**Rattus norvegicus Reep1 – Receptor expression-enhancing protein**

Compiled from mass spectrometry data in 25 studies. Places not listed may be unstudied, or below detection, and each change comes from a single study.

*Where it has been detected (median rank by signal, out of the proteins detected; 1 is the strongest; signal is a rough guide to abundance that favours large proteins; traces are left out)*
* cerebral cortex — no. 840 of 3900 (1 study)
* medial prefrontal cortex — no. 1700 of 4500 (1 study)
* nucleus accumbens — no. 2100 of 5900 (2 studies, 1800 to 2400)
* brain — no. 2200 of 6100 (2 studies, 1100 to 3300)
* trigeminal ganglion — no. 2200 of 4800 (1 study)
* cortical neurons — no. 1800 of 3300 (2 studies, 970 to 2700)
* hippocampus — no. 2500 of 5600 (5 studies, 1700 to 3200)
* frontal cortex — no. 2600 of 5800 (2 studies, 2400 to 2700)
* medial amygdala — no. 2600 of 4500 (1 study)
* cerebellar white matter — no. 2900 of 4900 (1 study)
* spinal cord — no. 3600 of 6900 (2 studies, 3400 to 3800)
* heart — no. 3900 of 6700 (1 study)
* neurointermediate lobe of pituitary — no. 4700 of 7800 (1 study)
* INS-1E cells — no. 6000 of 10000 (1 study)

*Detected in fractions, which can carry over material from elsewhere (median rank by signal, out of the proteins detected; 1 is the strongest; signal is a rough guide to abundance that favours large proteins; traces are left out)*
* brain, synaptic vesicles — no. 580 of 3200 (1 study)

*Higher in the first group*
* 1 day of differentiation vs undifferentiated myoblasts [membrane-enriched fraction of rat L6 myoblast cell line differentiated into myotubes]: 1.4-fold (n=3)
* 3 days of differentiation vs undifferentiated myoblasts [membrane-enriched fraction of rat L6 myoblast cell line differentiated into myotubes]: 1.8-fold (n=3)
* 7-day myotubes vs undifferentiated myoblasts [membrane-enriched fraction of rat L6 myoblast cell line differentiated into myotubes]: 3.9-fold (n=3)

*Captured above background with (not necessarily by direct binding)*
* wild-type 14-3-3 pull-down vs K49E mutant 14-3-3 pull-down, both with vehicle [GST-14-3-3 epsilon pull-downs from cortical neuron lysate of embryonic rats]: quantified only in WT vehicle (n=3)

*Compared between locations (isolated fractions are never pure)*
* membrane fraction vs total lysate [Rattus norvegicus INS-1E cells]: 1.6-fold higher (n=3)

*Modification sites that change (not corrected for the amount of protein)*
* S152 phosphorylation (D4A193): aripiprazole vs untreated [differentiated rat L6 myotubes]: 2.1-fold higher (n=4)
* S152 phosphorylation (D4A193): hyperosmotic stress vs untreated [differentiated rat L6 myotubes]: 2.8-fold higher (n=3)